# EHD3 Uncharacterized protein in Cavia porcellus

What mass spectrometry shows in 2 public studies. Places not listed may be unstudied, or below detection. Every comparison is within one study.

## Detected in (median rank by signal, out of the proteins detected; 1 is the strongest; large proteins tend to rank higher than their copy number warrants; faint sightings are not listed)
sclera: rank 910 of 6100 (1 study)
choroid: rank 1000 of 6700 (1 study)
cochlea: rank 670 of 1300 (1 study)
retina: rank 2300 of 6600 (1 study)